# Arabidopsis thaliana RPL30B – Large ribosomal subunit protein eL30y

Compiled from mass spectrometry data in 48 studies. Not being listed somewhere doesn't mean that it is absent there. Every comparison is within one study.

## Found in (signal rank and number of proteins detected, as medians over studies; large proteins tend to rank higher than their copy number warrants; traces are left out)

  mature pollen; rank 240 of 3700 (1 study)
  cultured cells; rank 330 of 5100 (2 studies, 280 to 380)
  seed; rank 420 of 4600 (2 studies, 340 to 500)
  rosette; rank 430 of 2500 (5 studies, 260 to 440)
  embryo; rank 380 of 1900 (1 study)
  seedling (Arabidopsis thaliana with Actinacidiphila bryophytorum); rank 550 of 2400 (1 study)
  seedling (Arabidopsis thaliana with Actinacidiphila cocklensis); rank 580 of 2400 (1 study)
  root; rank 1100 of 5700 (6 studies, 200 to 2100)
  cell suspension culture; rank 1200 of 4800 (1 study)
  leaf; rank 1000 of 2800 (7 studies, 500 to 1600)
  seedling; rank 1200 of 3800 (11 studies, middle half 600 to 1900)
  whole plant; rank 1700 of 4800 (4 studies, 740 to 5900)
  shoot; rank 2000 of 4400 (5 studies, 360 to 3900)
  leaf epidermis (Arabidopsis thaliana with Fusarium graminearum); rank 2400 of 3600 (1 study)
  leaf epidermis; rank 2500 of 3700 (1 study)

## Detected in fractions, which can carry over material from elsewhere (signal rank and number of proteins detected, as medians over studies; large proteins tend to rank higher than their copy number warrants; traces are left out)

  inflorescence, nuclei-enriched extract; rank 340 of 3200 (1 study)
  cultured cells, clathrin-coated vesicles; rank 630 of 3400 (1 study)
  cotyledon, soluble fraction; rank 460 of 1800 (1 study)
  cell suspension culture, soluble fraction; rank 1500 of 6000 (1 study)

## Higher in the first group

  phosphate vs phosphate-starved, in Arabidopsis thaliana suspension cell cultures: 2× (n=4)
  phosphite vs phosphate-starved, in Arabidopsis thaliana suspension cell cultures: 1.5× (n=4)
  G. diazotrophicus PAL5 volatiles (21 days) vs no volatiles, in roots of Arabidopsis thaliana seedlings: 5.4× (n=3)
  gun1-101 clpc1 double mutant (20 days) vs wild type (11 days), in seedlings of Arabidopsis thaliana Col-0: 1.8× (n=3)
  150 mM NaCl for 2 days vs untreated, in Col-0, in seedlings of Arabidopsis thaliana Col-0: 5.4× (n=3)
  lincomycin vs untreated, in Col-0, in 6-day-old Arabidopsis thaliana Col-0 seedlings: 1.7× (n=3)
  proUBQ10::sfGFP-MfnG (OMY-producing) vs wild type, in shoots of 14-day-old Arabidopsis thaliana seedlings grown on MS Gelzan plates: 1.6× (n=3)

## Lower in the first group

  nitrogen starvation vs control with nitrogen, in Arabidopsis thaliana Col-0 plants: 1.7× (n=4)
  nitrogen starvation vs control with nitrogen, in atg5 knockout, in Arabidopsis thaliana plants: 1.9× (n=4)
  nitrogen starvation vs control with nitrogen, in atg7 knockout, in Arabidopsis thaliana plants: 2.1× (n=4)
  nitrogen starvation vs control with nitrogen, in atg8 nine-gene mutant, in Arabidopsis thaliana plants: 1.9× (n=4)

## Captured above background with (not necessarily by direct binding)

  FUL-GFP pull-down vs control anti-GFP IP without FUL-GFP, in anti-GFP immunoprecipitates from nuclei of inflorescence meristems of Arabidopsis thaliana 35S:AP1-GR ap1 cal plants: quantified only in IM FUL-GFP IP (n=2)
  RPL18 pull-down vs Col-0 control, in immunoprecipitates from mitochondria-enriched fractions of Arabidopsis thaliana seedlings: quantified only in RPL18 IP (n=2)